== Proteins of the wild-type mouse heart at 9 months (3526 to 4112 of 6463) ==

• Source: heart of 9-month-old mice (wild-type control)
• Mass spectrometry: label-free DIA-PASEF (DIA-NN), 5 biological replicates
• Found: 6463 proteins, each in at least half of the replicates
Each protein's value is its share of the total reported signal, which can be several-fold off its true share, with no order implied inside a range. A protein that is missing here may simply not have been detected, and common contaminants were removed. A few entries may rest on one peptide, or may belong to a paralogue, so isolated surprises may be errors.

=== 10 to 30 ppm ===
• 4931406C07Rik [A0A1L1SSF8]
• Aasdhppt [Q9CQF6]
• Abcb6 [Q9DC29]
• Ablim2 [Q8BL65]
• Abr [Q5SSL4]
• Abraxas2 [Q3TCJ1]
• Acap2 [Q6ZQK5]
• Acp5 [Q05117]
• Acsl4 [Q9QUJ7]
• Ada [P03958]
• Adam17 [Q9Z0F8]
• Adck5 [Q80V03]
• Adcy6 [Q01341]
• Adissp [Q9D1K7]
• Adnp [Q9Z103]
• Agmo [Q8BS35]
• Ago3 [Q8CJF9]
• Akap6 [E9Q9K8]
• Akap8 [Q9DBR0]
• Akr1c14 [Q91WT7]
• Akt1s1 [Q9D1F4]
• Ankrd44 [B2RXR6]
• Ano6 [Q6P9J9]
• Arhgap25 [Q8BYW1]
• Arhgap35 [Q91YM2]
• Arhgap5 [P97393]
• Arhgef10l [A2AWP8]
• Arl2 [Q9D0J4]
• Arl8a [Q8VEH3]
• Armc8 [Q9DBR3]
• Arrb2 [Q91YI4]
• Arsb [P50429]
• Arvcf [P98203]
• Atg16l1 [Q8C0J2]
• Atp11c [Q9QZW0]
• Atp6v1f [Q9D1K2]
• Atrx [Q61687]
• Bag5 [Q8CI32]
• Bak1 [O08734]
• Bche [Q03311]
• Bid [P70444]
• Bin2 [D3Z6Q9]
• Bloc1s5 [Q8R015]
• Bnip3l [Q9Z2F7]
• Bop1 [P97452]
• Btf3 [Q64152]
• Casp3 [P70677]
• Cbl [P22682]
• Cc2d1b [Q8BRN9]
• Ccdc6 [D3YZP9]
• Ccdc9 [Q8VC31]
• Ccz1 [Q8C1Y8]
• Cd163 [Q2VLH6]
• Cd44 [P15379]
• Cd9 [P40240]
• Cdc16 [Q8R349]
• Cdk11b [P24788]
• Cdkn1b [P46414]
• Cdkn2aip [Q8BI72]
• Celsr3 [Q91ZI0]
• Cep350 [E9Q309]
• Cept1 [Q8BGS7]
• Cert1 [Q9EQG9]
• Cfdp1 [O88271]
• Cggbp1 [Q8BHG9]
• Cgnl1 [Q6AW69]
• Cherp [Q8CGZ0]
• Chid1 [Q922Q9]
• Clns1a [Q61189]
• Cnot10 [Q8BH15]
• Coa6 [Q8BGD8]
• Cog3 [Q8CI04]
• Cog4 [Q8R1U1]
• Cox16 [Q9CR63]
• Cpeb2 [Q812E0]
• Cpm [Q80V42]
• Cpsf3 [Q9QXK7]
• Creld2 [Q9CYA0]
• Crybg3 [A0A338P6N4]
• Cryzl1 [Q921W4]
• Cryzl2 [Q3UNZ8]
• Csrp2 [P97314]
• Ctdp1 [Q7TSG2]
• Ctps2 [P70303]
• Ctr9 [Q62018]
• Ctsc [P97821]
• Cux1 [P70403]
• Cyfip2 [Q5SQX6]
• Cyp2u1 [Q9CX98]
• Dab2 [P98078]
• Dcaf6 [Q9DC22]
• Ddx27 [Q921N6]
• Dlgap4 [B1AZP2]
• Dmpk [P54265]
• Dmxl1 [Q6PNC0]
• Dnajc24 [Q91ZF0]
• Dnajc30 [P59041]
• Dnajc9 [Q91WN1]
• Dnlz [Q9D113]
• Dock6 [Q8VDR9]
• Dok3 [Q9QZK7]
• Dtx3l [Q3UIR3]
• Eef1akmt1 [Q9CY45]
• Eefsec [Q9JHW4]
• Efnb3 [O35393]
• Eif2d [Q61211]
• Emp3 [O35912]
• Entpd5 [Q9WUZ9]
• Epm2a [Q9WUA5]
• Eps8 [Q08509]
• Eri3 [Q8C460]
• Exog [Q8C163]
• Fam3c [Q91VU0]
• Fam98b [Q80VD1]
• Fam98c [E9PYD1]
• Fbxo6 [Q9QZN4]
• Fgr [P14234]
• Fhip2a [Q8CDM8]
• Fig4 [Q91WF7]
• Filip1 [Q9CS72]
• Fkbp10 [Q61576]
• Fkbp15 [Q6P9Q6]
• Fmc1 [Q9CR13]
• Fmnl2 [A2APV2]
• Fuca2 [Q99KR8]
• Gabarapl2 [P60521]
• Galns [Q571E4]
• Galnt1 [O08912]
• Gba2 [Q69ZF3]
• Gbp2 [Q9Z0E6]
• Gca [Q8VC88]
• Gcc2 [Q8CHG3]
• Gck [P52792]
• Ggcx [Q9QYC7]
• Gid8 [Q9D7M1]
• Gigyf2 [Q6Y7W8]
• Git2 [Q9JLQ2]
• Gmds [Q8K0C9]
• Gmpr2 [Q99L27]
• Gnai3 [Q9DC51]
• Gnao1 [P18872]
• Gpc4 [P51655]
• Gsk3a [Q2NL51]
• Gtf2f2 [Q8R0A0]
• Gtf3c1 [Q8K284]
• Gucy1a2 [F8VQK3]
• H1-1 [P43275]
• H2-Ab1 [P14483]
• Habp4 [Q9JKS5]
• Hbb-bh0 [P04443]
• Hectd4 [E9Q2E4]
• Herc1 [E9PZP8]
• Hikeshi [Q9DD02]
• Hras [Q61411]
• Hsbp1 [Q9CQZ1]
• Hsc70t [Q91ZU4]
• Hspa13 [Q8BM72]
• Hspa14 [Q99M31]
• Hycc1 [Q6P9N1]
• Idi1 [P58044]
• Ier5 [O89113]
• Ifi205a [Q8CGE8]
• Ifitm3 [Q9CQW9]
• Ighv1-62-2 [A0A075B680]
• Igkv2-137 [A0A0B4J1H6]
• Igkv6-17 [P01633]
• Igkv6-23 [A0A140T8N5]
• Ikbkb [O88351]
• Ilvbl [Q8BU33]
• Impdh1 [P50096]
• Ints1 [Q6P4S8]
• Ints3 [Q7TPD0]
• Ipo4 [Q8VI75]
• Ipo8 [Q7TMY7]
• Itch [Q8C863]
• Itgam [P05555]
• Itpr2 [Q9Z329]
• Iws1 [Q8C1D8]
• Jpt2 [Q6PGH2]
• Kcnq1 [P97414]
• Kctd12b [Q8C7J6]
• Kdm3b [Q6ZPY7]
• Kif15 [Q6P9L6]
• Kif1c [O35071]
• Kif22 [Q3V300]
• Kng2 [Q6S9I0]
• Kri1 [Q8VDQ9]
• Letmd1 [Q924L1]
• Lgals3 [P16110]
• Lgals3bp [Q07797]
• Lipa [Q9Z0M5]
• Lman2l [P59481]
• Lrg1 [Q91XL1]
• Lrrc57 [Q9D1G5]
• Lsm6 [P62313]
• Lsm7 [Q9CQQ8]
• Lsmem1 [Q3UQS2]
• Ltbp1 [Q8CG19]
• Mad1l1 [Q9WTX8]
• Magt1 [Q9CQY5]
• Man2b2 [O54782]
• Map1a [Q9QYR6]
• Map7 [O88735]
• Mast4 [Q811L6]
• Mbl1 [P39039]
• Mboat7 [Q8CHK3]
• Mcm7 [Q61881]
• Mcrip2 [Q9CQB2]
• Med14 [A2ABV5]
• Mfap4 [Q9D1H9]
• Mgam [A0A571BF69]
• Mgat1 [P27808]
• Mief2 [Q5NCS9]
• Mindy1 [Q76LS9]
• Mob4 [Q6PEB6]
• Mroh1 [E0CZ22]
• Mrpl10 [Q3TBW2]
• Mrpl42 [Q9CPV3]
• Mrpl48 [A0A140LHT6]
• Mrpl55 [Q9CZ83]
• Mrpl57 [Q9CQF8]
• Mtmr1 [Q9Z2C4]
• Mup3 [P04939]
• Myl6b [Q8CI43]
• Myo18b [E9PV66]
• Naa20 [P61600]
• Naaa [Q9D7V9]
• Naglu [O54752]
• Nat10 [Q8K224]
• Nat2 [P50295]
• Ncam1 [P13595]
• Ncbp1 [Q3UYV9]
• Ncbp2as2 [A0A0J9YTR2]
• Ncoa5 [Q91W39]
• Necap1 [Q9CR95]
• Nectin2 [P32507]
• Nedd4l [Q8CFI0]
• Nedd8 [P29595]
• Ngly1 [Q9JI78]
• Nipbl [Q6KCD5]
• Nipsnap3b [Q9CQE1]
• Nlrp4b [Q8C6J9]
• Nolc1 [E9Q5C9]
• Npc2 [Q9Z0J0]
• Npl [Q9DCJ9]
• Nrbp1 [Q99J45]
• Nrm [Q8VC65]
• Nt5dc2 [A0A2I3BR81]
• Nucb2 [P81117]
• Nudcd2 [Q9CQ48]
• Nudt4 [Q8R2U6]
• Nudt5 [Q9JKX6]
• Nup188 [Q6ZQH8]
• Nup58 [Q8R332]
• Ocrl [Q6NVF0]
• Otulin [Q3UCV8]
• Pabpn1 [Q8CCS6]
• Pam [P97467]
• Paox [Q8C0L6]
• Papola [Q61183]
• Pard3 [Q99NH2]
• Parp12 [Q8BZ20]
• Pbld1 [Q9DCG6]
• Pcbd1 [P61458]
• Pcmtd1 [P59913]
• Pcnp [Q6P8I4]
• Pctp [P53808]
• Pde6d [O55057]
• Pdpk1 [Q9Z2A0]
• Peak1 [Q69Z38]
• Pecr [Q99MZ7]
• Pef1 [Q8BFY6]
• Pelo [Q80X73]
• Pex39 [Q9D727]
• Pgam5 [Q8BX10]
• Phf3 [B2RQG2]
• Phf5a [P83870]
• Phka1 [P18826]
• Phkg2 [Q9DB30]
• Phldb2 [Q8K1N2]
• Pigr [O70570]
• Pin4 [Q9CWW6]
• Pitpnc1 [Q8K4R4]
• Pkp4 [Q68FH0]
• Pld3 [O35405]
• Plekha5 [E9Q6H8]
• Plekha6 [Q7TQG1]
• Poglut3 [G5E897]
• Polrmt [Q8BKF1]
• Ppfia1 [B2RXQ2]
• Ppic [P30412]
• Ppp1r11 [Q8K1L5]
• Ppp1r21 [Q3TDD9]
• Ppp1r3d [A2AJW4]
• Ppp4r1 [Q8K2V1]
• Ppp4r3a [Q6P2K6]
• Prcc [Q9EQC8]
• Prepl [Q8C167]
• Prkd2 [Q8BZ03]
• Prpf3 [Q922U1]
• Prpf40a [Q9R1C7]
• Prpsap1 [Q9D0M1]
• Psmd10 [Q9Z2X2]
• Psmg1 [Q9JK23]
• Psmg2 [Q9EST4]
• Psph [Q99LS3]
• Ptdss1 [Q99LH2]
• Ptms [Q9D0J8]
• Ptpn9 [O35239]
• Ptpra [P18052]
• Ptprg [Q05909]
• Pus1 [Q9WU56]
• Rab24 [P35290]
• Rab4b [Q91ZR1]
• Rabl3 [Q9D4V7]
• Rad21 [Q61550]
• Rad50 [P70388]
• Rae1 [Q8C570]
• Ranbp10 [Q6VN19]
• Rbm10 [Q99KG3]
• Rbm12 [Q8R4X3]
• Rbm17 [Q8JZX4]
• Rbm26 [Q6NZN0]
• Rbm6 [S4R1W5]
• Rcc1l [Q9CYF5]
• Rdh11 [Q9QYF1]
• Rftn1 [Q6A0D4]
• Ric8a [Q3TIR3]
• Riox2 [Q8CD15]
• Rnf181 [Q9CY62]
• Rnf31 [Q924T7]
• Rnps1 [Q99M28]
• Romo1 [P60603]
• Rp2 [Q9EPK2]
• Rps6kb2 [Q9Z1M4]
• RtcA [Q9D7H3]
• Sacs [Q9JLC8]
• Sap18 [O55128]
• Scarb1 [Q61009]
• Scrn1 [Q9CZC8]
• Sdsl [Q8R238]
• Sec23b [Q9D662]
• Sec62 [Q8BU14]
• Sel1l [Q9Z2G6]
• Serpina10 [Q8R121]
• Serpina3n [Q91WP6]
• Sfxn1 [Q99JR1]
• Shc1 [P98083]
• Shroom2 [A2ALU4]
• Siae [P70665]
• Sigirr [Q9JLZ8]
• Sil1 [Q9EPK6]
• Slc12a2 [P55012]
• Slc25a16 [Q8C0K5]
• Slc25a40 [Q8BGP6]
• Slc38a3 [Q9DCP2]
• Slc4a4 [O88343]
• Slc9a6 [A1L3P4]
• Smpdl3a [P70158]
• Smyd5 [Q3TYX3]
• Snap47 [Q8R570]
• Snapin [Q9Z266]
• Snrpb2 [Q9CQI7]
• Snrpd3 [P62320]
• Snx4 [Q91YJ2]
• Sparc [P07214]
• Spcs1 [Q9D958]
• Spcs3 [Q6ZWQ7]
• Specc1l [Q2KN98]
• Sqstm1 [Q64337]
• Sra1 [Q80VJ2]
• Src [P05480]
• Srpk1 [O70551]
• Srsf11 [E9Q6E5]
• Stard10 [Q9JMD3]
• Stau1 [Q9Z108]
• Stbd1 [Q8C7E7]
• Stim2 [P83093]
• Strn4 [P58404]
• Stx6 [Q9JKK1]
• Sympk [Q80X82]
• Syne2 [Q6ZWQ0]
• Syngr2 [O55101]
• Synm [Q70IV5]
• Sytl2 [Q99N50]
• Tacc1 [Q6Y685]
• Tafazzin [Q91WF0]
• Tamm41 [Q3TUH1]
• Taok1 [Q5F2E8]
• Tbc1d17 [Q8BYH7]
• Tbc1d24 [Q3UUG6]
• Tbl1xr1 [Q8BHJ5]
• TCAIM [Q66JZ4]
• Tcp11l2 [Q8K1H7]
• Tecpr1 [Q80VP0]
• Tfb1m [Q8JZM0]
• Thoc1 [Q8R3N6]
• Thumpd1 [Q99J36]
• Thumpd3 [P97770]
• Tmco1 [Q921L3]
• Tmed5 [Q9CXE7]
• Tmem126b [Q9D1R1]
• Tmem161a [Q8VCA6]
• Tmem53 [Q9D0Z3]
• Tnfaip8 [Q921Z5]
• Tnpo2 [Q99LG2]
• Topbp1 [Q6ZQF0]
• Tor1b [Q9ER41]
• Tp53bp1 [P70399]
• Tprg1l [Q9DBS2]
• Trappc4 [Q9ES56]
• Trappc5 [Q9CQA1]
• Trappc6b [Q9D289]
• Trrap [Q80YV3]
• Tsc22d1 [P62500]
• Tspan9 [Q8BJU2]
• Tspo [P50637]
• Tsr2 [Q8C8T8]
• Ttc39b [Q8BYY4]
• Ttc7b [E9Q6P5]
• Tubgcp3 [P58854]
• Ube2b [P63147]
• Ube4b [Q9ES00]
• Ubfd1 [Q78JW9]
• Ubl5 [Q9EPV8]
• Ubxn2b [Q0KL01]
• Ubxn4 [Q8VCH8]
• Ubxn7 [Q6P5G6]
• Uckl1 [Q91YL3]
• Upf2 [A2AT37]
• Uprt [B1AVZ0]
• Uqcc3 [Q8K2T4]
• Uqcc5 [Q8C1Q6]
• Urb1 [Q571H0]
• Use1 [Q9CQ56]
• Usp28 [Q5I043]
• Usp8 [Q80U87]
• Vkorc1l1 [Q6TEK5]
• Vps51 [Q3UVL4]
• Vrk1 [Q80X41]
• Vta1 [Q9CR26]
• Wbp11 [Q923D5]
• Wdr26 [Q8C6G8]
• Wdr33 [Q8K4P0]
• Wdr45b [Q9CR39]
• Wdr48 [Q8BH57]
• Wdr7 [Q920I9]
• Wdr77 [Q99J09]
• Wdr81 [Q5ND34]
• Wdr91 [Q7TMQ7]
• Wipi2 [Q80W47]
• Xpot [Q9CRT8]
• Xrcc6 [P23475]
• Ylpm1 [Q9R0I7]
• Zbtb20 [Q8K0L9]
• Zc3h4 [Q6ZPZ3]
• Zfp638 [A0A0N4SV80]
• Zfp850 [J3QPC5]
• Zfr [O88532]

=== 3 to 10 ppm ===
• 1600014C10Rik [A0A0U1RNT4]
• Akap10 [O88845]
• Antkmt [Q501J2]
• Atg5 [Q99J83]
• Atg9a [Q68FE2]
• Brix1 [Q9DCA5]
• Cbx1 [P83917]
• Ccdc127 [Q3TC33]
• Cd14 [P10810]
• Chmp1a [Q921W0]
• Chmp1b1 [Q99LU0]
• Clcn7 [O70496]
• Cog1 [Q9Z160]
• Col5a3 [Q9JLI2]
• Comtd1 [Q8BIG7]
• Cpsf2 [O35218]
• Csnk1d [Q9DC28]
• Ctnnbl1 [Q9CWL8]
• Ctss [O70370]
• Cuedc2 [Q9CXX9]
• Cxadr [P97792]
• Cybc1 [Q3TYS2]
• Dbn1 [Q9QXS6]
• Dcaf1 [Q80TR8]
• Ddx18 [Q8K363]
• Derl1 [Q99J56]
• Dnajb6 [O54946]
• Dnm3 [Q8BZ98]
• Dym [Q8CHY3]
• Eef2k [O08796]
• Eps8l2 [Q99K30]
• Erh [P84089]
• F9 [P16294]
• Fam114a1 [Q9D281]
• Fam20b [Q8VCS3]
• Fitm2 [P59266]
• Fnbp1l [Q8K012]
• Gab1 [Q9QYY0]
• gag [G4V4Z2]
• Gamt [O35969]
• Gng12 [Q9DAS9]
• Gnl3 [Q8CI11]
• Gopc [Q8BH60]
• Gosr1 [O88630]
• Gpaa1 [Q9WTK3]
• Gsdmd [Q9D8T2]
• Idua [P48441]
• Ifi35 [Q9D8C4]
• Igkv8-24 [A0A140T8P5]
• Inf2 [Q0GNC1]
• Inpp5b [Q8K337]
• Ist1 [Q9CX00]
• Itpkb [B2RXC2]
• Itpr3 [P70227]
• Lemd3 [Q9WU40]
• Llgl2 [Q3TJ91]
• Lsm3 [P62311]
• Lyve1 [Q8BHC0]
• Mapk12 [O08911]
• Mcfd2 [Q8K5B2]
• Mcmbp [Q8R3C0]
• Mrpl32 [Q9DCI9]
• Msh2 [P43247]
• Mtif3 [Q9CZD5]
• Mvk [Q9R008]
• Ncor1 [Q60974]
• Nkiras2 [Q9CR56]
• Nop16 [Q9CPT5]
• Nos1ap [Q9D3A8]
• Nras [P08556]
• Nsdhl [Q9R1J0]
• Nt5m [Q8VCE6]
• Nudcd3 [Q8R1N4]
• Ociad2 [Q9D8W7]
• Osbpl9 [A2A8Z1]
• Osgep [Q8BWU5]
• Pafah1b3 [Q61205]
• Pank1 [Q8K4K6]
• Papss1 [Q60967]
• Pigt [Q8BXQ2]
• Pkig [O70139]
• Plxdc2 [Q9DC11]
• Ppcdc [Q8BZB2]
• Ppef2 [O35385]
• Ppm1k [Q8BXN7]
• Prcp [Q7TMR0]
• Prpf38b [Q80SY5]
• Psmb9 [O35522]
• Uncharacterized protein C15orf61 homolog (Q0VG49)
• Rab27a [Q9ERI2]
• Rel [P15307]
• Retreg1 [Q8VE91]
• Ripor1 [Q68FE6]
• Rnf20 [Q5DTM8]
• Rpa2 [Q62193]
• Rpe [Q8VEE0]
• Rrp12 [Q6P5B0]
• Saraf [Q8R3Q0]
• Seh1l [Q8R2U0]
• Setd7 [Q8VHL1]
• Snrpd1 [P62315]
• Snx17 [Q8BVL3]
• Srrm1 [Q52KI8]
• Stk38l [Q7TSE6]
• Stxbp2 [Q64324]
• Styxl2 [Q148W8]
• Sub1 [P11031]
• Syk [P48025]
• Tbcc [Q8VCN9]
• Tgfb1i1 [Q62219]
• Timm22 [Q9CQ85]
• Tm9sf1 [Q9DBU0]
• Tom1l1 [Q923U0]
• Trafd1 [Q3UDK1]
• Trappc10 [Q3TLI0]
• Txndc15 [Q6P6J9]
• Ube2h [P62257]
• Usp13 [Q5BKP2]
• Vma21 [Q78T54]
• Vps39 [Q8R5L3]
• Vps52 [Q8C754]
• Wdr18 [Q4VBE8]
• Wdr5 [P61965]
• Wdr82 [Q8BFQ4]
• Wrnip1 [Q91XU0]
• Xab2 [Q9DCD2]
• Ythdc2 [B2RR83]
• Zfyve1 [Q810J8]